Title: Clcnkb, Chloride channel protein ClC-Kb, Rattus norvegicus [P51802]

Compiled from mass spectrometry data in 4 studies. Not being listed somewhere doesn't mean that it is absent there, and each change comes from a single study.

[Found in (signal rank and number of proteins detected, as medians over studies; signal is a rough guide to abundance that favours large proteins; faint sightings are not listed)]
kidney tubules: no. 2700 of 5900 (1 study)
kidney: no. 3200 of 7600 (2 studies, 3000 to 3500)
submandibular gland: no. 2600 of 4700 (1 study)
glomerulus: no. 4300 of 6200 (1 study)

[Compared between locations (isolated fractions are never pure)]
Rattus norvegicus | tubules vs glomeruli, after ex vivo perifusion | 3.2x higher (n=3)